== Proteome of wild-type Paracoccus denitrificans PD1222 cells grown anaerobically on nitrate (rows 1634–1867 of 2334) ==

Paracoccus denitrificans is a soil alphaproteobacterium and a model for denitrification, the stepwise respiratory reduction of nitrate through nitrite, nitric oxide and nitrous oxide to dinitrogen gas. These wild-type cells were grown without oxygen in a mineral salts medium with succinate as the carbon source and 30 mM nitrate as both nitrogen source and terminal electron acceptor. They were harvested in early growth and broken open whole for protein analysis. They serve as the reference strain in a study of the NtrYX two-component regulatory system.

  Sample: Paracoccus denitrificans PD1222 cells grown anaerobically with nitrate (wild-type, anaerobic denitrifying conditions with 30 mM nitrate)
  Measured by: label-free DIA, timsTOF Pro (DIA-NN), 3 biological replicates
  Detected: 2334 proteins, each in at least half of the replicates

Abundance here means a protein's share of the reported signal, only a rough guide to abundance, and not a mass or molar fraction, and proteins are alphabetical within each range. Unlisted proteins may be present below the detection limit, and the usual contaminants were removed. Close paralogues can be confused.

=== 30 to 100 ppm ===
gene	protein
azoR	FMN dependent NADH:quinone oxidoreductase
ctaH	Cytochrome c oxidase subunit 4
deoA	Thymidine phosphorylase
fmt	Methionyl-tRNA formyltransferase
ftsQ	Cell division protein FtsQ
glnD	Bifunctional uridylyltransferase/uridylyl-removing enzyme
mfd	Transcription-repair-coupling factor
mnmG	tRNA uridine 5-carboxymethylaminomethyl modification enzyme MnmG
panC	Pantothenate synthetase
Pden_0031	Secreted protein
Pden_0140	Antitoxin
Pden_0230	Luciferase family protein
Pden_0243	Succinate semialdehyde dehydrogenase
Pden_0322	Allophanate hydrolase subunit 2
Pden_0502	Fructokinase
Pden_0544	Dihydropteroate synthase
Pden_0594	Fmu (Sun) domain protein
Pden_0640	ATP-dependent helicase HrpB
Pden_0735	Carboxymethylenebutenolidase
Pden_0832	ABC transporter related protein
Pden_0901	Permease YjgP/YjgQ family protein
Pden_0931	Extracellular solute-binding protein, family 5
Pden_0941	Malate/L-lactate dehydrogenase
Pden_0950	Fervidolysin, Serine peptidase, MEROPS family S08A
Pden_1094	Uncharacterized protein
Pden_1122	Heme-binding protein
Pden_1234	Capsule polysaccharide export protein-like protein
Pden_1252	ABC transporter related protein
Pden_1254	Aldehyde dehydrogenase
Pden_1258	ABC transporter related protein
Pden_1268	Mammalian cell entry related domain protein
Pden_1294	Glycosyltransferase 61 catalytic domain-containing protein
Pden_1398	Gamma-glutamylputrescine oxidase
Pden_1435	Glutamine amidotransferase class-I
Pden_1792	Ribonuclease
Pden_1804	ABC transporter related protein
Pden_1817	N-acetylmuramoyl-L-alanine amidase
Pden_1997	Putative uroporphyrinogen-III synthase
Pden_2018	MJ0042 family finger-like protein
Pden_2024	DNA-3-methyladenine glycosylase I
Pden_2047	Arginase
Pden_2074	Putative plasmid stability protein
Pden_2130	Nitrilase/cyanide hydratase and apolipoprotein N-acyltransferase
Pden_2172	Peptidase M48, Ste24p
Pden_2180	GCN5-related N-acetyltransferase
Pden_2192	Glycosyl transferase, group 1
Pden_2382	Isochorismate synthase
Pden_2412	Membrane fusion protein (MFP) family protein
Pden_2539	Precorrin methylase
Pden_2574	NUDIX hydrolase
Pden_2605	Lipopolysaccharide export system ATP-binding protein LptB
Pden_2657	Thioeseterase
Pden_2725	4HBT domain-containing protein
Pden_2774	Glycosyltransferase family 29 (Sialyltransferase)
Pden_2777	5'-methylthioadenosine/S-adenosylhomocysteine nucleosidase
Pden_2804	Ribosomal large subunit pseudouridine synthase A
Pden_2825	Selenocysteine-specific translation elongation factor SelB
Pden_2850	Nucleotide-binding protein Pden_2850
Pden_2905	Short chain enoyl-CoA hydratase
Pden_3219	TRAP dicarboxylate transporter-DctP subunit
Pden_3260	Aldehyde dehydrogenase
Pden_3860	ADP-ribose diphosphatase
Pden_3900	DUF1285 domain-containing protein
Pden_4126	Trk system potassium uptake protein TrkA
Pden_4159	Beta-lactamase domain protein
Pden_4214	FAD:protein FMN transferase
Pden_4366	DEAD/DEAH box helicase domain protein
Pden_4457	Pyridoxal kinase
Pden_4510	2-octaprenylphenol hydroxylase
Pden_4741	Histidine kinase
Pden_4846	Periplasmic binding protein/LacI transcriptional regulator
Pden_4930	2-keto-3-deoxy-phosphogalactonate aldolase
Pden_5108	Ubiquinol oxidase polypeptide II
Pden_5122	Transcriptional regulator, AsnC family
psuG	Pseudouridine-5'-phosphate glycosidase
rlmH	Ribosomal RNA large subunit methyltransferase H
rnhB	Ribonuclease HII
ruvA	Holliday junction branch migration complex subunit RuvA
tilS	tRNA(Ile)-lysidine synthase
trhO	tRNA uridine(34) hydroxylase

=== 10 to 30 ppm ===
gene	protein name
ackA	Acetate kinase
atpB	ATP synthase subunit a
bioB1	Biotin synthase 1
bioD	ATP-dependent dethiobiotin synthetase BioD
cobB	Hydrogenobyrinate a,c-diamide synthase
edd	Phosphogluconate dehydratase
glpK	Glycerol kinase
gmk	Guanylate kinase
hfq	RNA-binding protein Hfq
mnmA	tRNA-specific 2-thiouridylase MnmA
msrP	Protein-methionine-sulfoxide reductase catalytic subunit MsrP
nrdI	Protein NrdI
nuoN	NADH-quinone oxidoreductase subunit N
Pden_0113	NAD(+) hydrolase PdTIR
Pden_0193	TRAP dicarboxylate transporter-DctP subunit
Pden_0197	3-hydroxyacyl-CoA dehydrogenase
Pden_0265	Transcriptional regulator, XRE family
Pden_0296	TonB-dependent receptor
Pden_0318	Transcriptional regulator, GntR family
Pden_0327	Transcriptional regulator, LysR family
Pden_0332	Glutathione S-transferase, N-terminal domain
Pden_0402	NAD-dependent epimerase/dehydratase
Pden_0410	Transcriptional regulator, AsnC family
Pden_0541	Pyruvate, orthophosphate dikinase
Pden_0567	Succinate dehydrogenase cytochrome b556 subunit
Pden_0652	Aminotransferase
Pden_0666	Amino acid carrier protein
Pden_0668	Transcriptional regulator, TetR family
Pden_0682	4-hydroxybenzoyl-CoA thioesterase
Pden_0685	Cell division and transport-associated protein TolA
Pden_0705	Lytic transglycosylase, catalytic
Pden_0790	Pseudouridine synthase
Pden_0791	HAD-superfamily hydrolase, subfamily IA, variant 3
Pden_0846	Lipopolysaccharide biosynthesis
Pden_0924	OsmC family protein
Pden_1020	Transcriptional regulator, LysR family
Pden_1119	Reduced coenzyme F420:NADP oxidoreductase
Pden_1183	Transcriptional regulator, GntR family
Pden_1197	NADH:flavin oxidoreductase/NADH oxidase
Pden_1216	Activator of Hsp90 ATPase 1 family protein
Pden_1219	Uncharacterized protein
Pden_1273	Lipid A biosynthesis acyltransferase
Pden_1301	Bac_DnaA domain-containing protein
Pden_1407	DUF2125 domain-containing protein
Pden_1414	Mth938-like domain-containing protein
Pden_1422	Transcriptional regulator, BadM/Rrf2 family
Pden_1527	DEAD/DEAH box helicase domain protein
Pden_1534	Filamentation induced by cAMP protein Fic
Pden_1564	TRAP dicarboxylate transporter, DctM subunit
Pden_1565	Tripartite ATP-independent periplasmic transporter, DctQ component
Pden_1623	Basal-body rod modification protein FlgD
Pden_1647	TRAP dicarboxylate transporter, DctP subunit
Pden_1670	Binding-protein-dependent transport systems inner membrane component
Pden_1747	ABC transporter related protein
Pden_1750	Transferase hexapeptide repeat containing protein
Pden_1757	Serine-type D-Ala-D-Ala carboxypeptidase
Pden_1779	Uncharacterized conserved protein UCP032025
Pden_1791	dTTP/UTP pyrophosphatase
Pden_1827	Heat shock protein Hsp15
Pden_1834	Glutathione S-transferase, C-terminal domain
Pden_1842	Heavy metal translocating P-type ATPase
Pden_1897	Betaine aldehyde dehydrogenase
Pden_1948	Glycosyl transferase family 2
Pden_1964	Nucleotidyl transferase AbiEii/AbiGii toxin family protein
Pden_1969	cGAS/DncV-like nucleotidyltransferase C-terminal helical domain-containing protein
Pden_1978	Periplasmic binding protein/LacI transcriptional regulator
Pden_2019	TIGR02302 family protein
Pden_2101	Methyltransferase
Pden_2212	Class I SAM-dependent methyltransferase
Pden_2343	Putative transcriptional regulator, MerR family
Pden_2440	ATPase AAA-2 domain protein
Pden_2450	Type VI secretion system lipoprotein TssJ
Pden_2529	Corrinoid adenosyltransferase
Pden_2542	Precorrin-6A synthase [deacetylating]
Pden_2554	Dihydroorotase
Pden_2575	Polynucleotide adenylyltransferase region
Pden_2689	Flavin reductase domain protein, FMN-binding protein
Pden_2707	Leucyl aminopeptidase
Pden_2722	Efflux pump membrane transporter
Pden_2754	Short-chain dehydrogenase/reductase SDR
Pden_2783	Metal dependent phosphohydrolase
Pden_2829	Formate dehydrogenase (Quinone-dependent) catalytic subunit
Pden_2885	Serine acetyltransferase
Pden_2906	Acyl-CoA dehydrogenase domain protein
Pden_2920	Biotin synthesis protein BioG
Pden_2938	Efflux transporter, RND family, MFP subunit
Pden_3053	Amidase
Pden_3085	LprI domain-containing protein
Pden_3105	Rubredoxin-type Fe(Cys)4 protein
Pden_3210	Iron-containing alcohol dehydrogenase
Pden_3224	Acyl-CoA dehydrogenase domain protein
Pden_3228	Aldehyde dehydrogenase
Pden_3311	Response regulator receiver protein
Pden_3352	Metal/formaldehyde-sensitive transcriptional repressor
Pden_3427	TRAP dicarboxylate transporter-DctP subunit
Pden_3435	Transcriptional regulator, GntR family
Pden_3484	Cytosolic protein
Pden_3510	Pirin domain protein
Pden_3528	Transcriptional regulator, IclR family
Pden_3548	Fumarylacetoacetase
Pden_3621	Flavin_Reduct domain-containing protein
Pden_3637	Propionyl-CoA carboxylase
Pden_3638	Appr-1-p processing domain protein
Pden_3663	UPF0260 protein Pden_3663
Pden_3721	Uncharacterized protein
Pden_3850	Uncharacterized protein
Pden_3858	ABC transporter related protein
Pden_3862	MscS Mechanosensitive ion channel
Pden_3904	N-terminal double-transmembrane domain protein
Pden_3914	Cytochrome c domain-containing protein
Pden_3929	Amino acid/amide ABC transporter membrane protein 1, HAAT family
Pden_3981	DUF983 domain-containing protein
Pden_3988	VWA containing CoxE family protein
Pden_4002	Penicillin amidase
Pden_4020	ABC transporter related protein
Pden_4043	ErfK/YbiS/YcfS/YnhG family protein
Pden_4142	Pseudouridine synthase
Pden_4302	Uncharacterized protein
Pden_4312	FAD linked oxidase domain protein
Pden_4354	N-carbamoylsarcosine amidase
Pden_4421	Phosphonate metabolism protein PhnM
Pden_4424	4-alpha-glucanotransferase
Pden_4425	Glycogen debranching enzyme GlgX
Pden_4431	L-aspartate oxidase
Pden_4453	Major facilitator superfamily MFS_1
Pden_4480	Acyl-CoA dehydrogenase domain protein
Pden_4516	3-demethylubiquinone-9 3-methyltransferase
Pden_4577	Short-chain dehydrogenase/reductase SDR
Pden_4594	Thiamine pyrophosphate enzyme domain protein TPP-binding protein
Pden_4612	Peptidoglycan-binding domain 1 protein
Pden_4614	Lipoprotein
Pden_4617	Transcriptional regulator, GntR family
Pden_4658	Extracellular solute-binding protein, family 1
Pden_4709	Twin-arginine translocation pathway signal
Pden_4743	Peptidoglycan-binding domain 1 protein
Pden_4756	Transcriptional regulator, AsnC family
Pden_4760	Dihydrolipoyl dehydrogenase
Pden_4797	Amino acid/amide ABC transporter substrate-binding protein, HAAT family
Pden_4803	Adenylyltransferase
Pden_4808	Phenylacetate-CoA oxygenase, PaaI subunit
Pden_4824	Phosphoglucomutase/phosphomannomutase alpha/beta/alpha domain I
Pden_4829	Periplasmic binding protein
Pden_4923	Transcriptional regulator, IclR family
Pden_4940	Transcriptional regulator, GntR family
Pden_4984	Transketolase, central region
Pden_5035	Cobyrinic acid a,c-diamide synthase
Pden_5043	UDP-galactopyranose mutase
Pden_5099	Amino acid/amide ABC transporter ATP-binding protein 2, HAAT family
Pden_5116	Agmatinase
pstB	Phosphate import ATP-binding protein PstB
queC	7-cyano-7-deazaguanine synthase
rph	Ribonuclease PH
selO	Protein adenylyltransferase SelO
tgt	Queuine tRNA-ribosyltransferase